Sus scrofa CHCHD3 (Coiled-coil-helix-coiled-coil-helix domain containing 3)

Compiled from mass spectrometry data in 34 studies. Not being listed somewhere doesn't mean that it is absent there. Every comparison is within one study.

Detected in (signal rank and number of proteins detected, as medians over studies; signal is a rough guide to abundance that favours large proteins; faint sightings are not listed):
• right atrium — rank 240 of 5200 (1 study)
• left atrium — rank 260 of 5200 (1 study)
• right ventricle — rank 290 of 5000 (1 study)
• left ventricle — rank 380 of 5000 (1 study)
• heart left ventricle — rank 290 of 2400 (2 studies, 280 to 290)
• granulosa cells — rank 390 of 4300 (1 study)
• anterior pituitary cells — rank 510 of 6400 (1 study)
• heart — rank 330 of 2400 (1 study)
• longissimus dorsi muscle — rank 560 of 5100 (1 study)
• bladder urothelium — rank 190 of 490 (1 study)
• pancreatic ductal organoids — rank 800 of 8300 (1 study)
• cecum — rank 530 of 3500 (1 study)
• skeletal muscle — rank 280 of 780 (1 study)
• skeletal muscle — rank 440 of 1900 (2 studies, 290 to 600)
• endometrium — rank 800 of 5100 (1 study)
• sperm — rank 490 of 1800 (1 study)
• heart — rank 440 of 1400 (1 study)
• liver — rank 940 of 5600 (1 study)
• caudate nucleus — rank 960 of 5100 (1 study)
• peripheral blood mononuclear cells — rank 720 of 2800 (1 study)
• stomach pylorus — rank 750 of 3000 (1 study)
• proximal colon — rank 810 of 3500 (1 study)
• kidney — rank 790 of 3300 (1 study)
• distal colon — rank 810 of 3200 (1 study)
• lung — rank 990 of 4600 (1 study)
• pancreas — rank 1200 of 6500 (2 studies, 1100 to 1300)
• IPEC-J2 cells (Sus scrofa with Salmonella enterica) — rank 740 of 2100 (1 study)
• lung — rank 1300 of 6100 (1 study)
• vocal fold — rank 700 of 1600 (1 study)
• glomerulus — rank 650 of 1400 (1 study)
• duodenum — rank 1000 of 3500 (1 study)
• sperm — rank 760 of 1700 (1 study)
• oocytes — rank 810 of 1700 (1 study)
• jejunum — rank 1200 of 3500 (1 study)
• fermented sausage (Sus scrofa with Lactococcus lactis) — rank 890 of 1900 (1 study)
• IPEC-J2 cells — rank 1000 of 2000 (1 study)
• cerebral cortex — rank 1600 of 4600 (1 study)
• lung lower lobe — rank 1300 of 3200 (1 study)
• lung upper lobe — rank 1400 of 2900 (1 study)
• breast — rank 1300 of 2200 (1 study)
• ileum — rank 1900 of 3300 (1 study)
• airway leukocytes — rank 1700 of 2400 (1 study)
• pituitary gland — rank 3400 of 6400 (1 study)

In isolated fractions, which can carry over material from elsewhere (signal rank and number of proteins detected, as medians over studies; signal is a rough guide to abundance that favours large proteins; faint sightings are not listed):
• gastric parietal cells, stimulation-associated vesicles — rank 310 of 2400 (1 study)
• gastric parietal cells, tubulovesicles — rank 520 of 2400 (1 study)